Aged versus young rhesus macaque lens nucleus: water-soluble proteins

Water-soluble proteins from the lens nuclei of aged (14–16 years) female rhesus macaques are compared with those of 4-year-old females. The animals come from a free-ranging population that lives in natural light and shares one diet. The lens nucleus keeps its proteins for life, so differences with age reflect protein loss, modification or a move into the insoluble fraction.

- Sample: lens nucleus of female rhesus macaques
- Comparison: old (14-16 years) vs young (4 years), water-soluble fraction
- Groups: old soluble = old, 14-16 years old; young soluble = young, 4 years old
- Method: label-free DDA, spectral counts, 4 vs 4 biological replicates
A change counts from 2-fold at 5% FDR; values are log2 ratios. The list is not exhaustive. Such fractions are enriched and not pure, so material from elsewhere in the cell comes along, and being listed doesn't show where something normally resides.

Of 412 proteins tested, none was higher and 4 lower in “old soluble” than in “young soluble”.

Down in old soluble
Heat shock cognate 71 kDa protein isoform 1 (HSPA8) [F6RLH5]: -1.6, q=0.03; Vimentin (VIM) [G7N1N6]: -1.4, q=0.02; Crystallin beta A2 (CRYBA2) [A0A5F8A534]: -1.4, q=0.003; Heat shock protein beta-1 (HSPB1) [F6XTF7]: -1.3, q=0.006.

Four proteins pass the test, and all are lower in aged lenses. They are the chaperones HSC70 (HSPA8) and HSP27 (HSPB1), vimentin and beta A2-crystallin. Lower soluble chaperone levels in old lens cores fit the idea that the lens gradually loses its capacity to keep proteins soluble.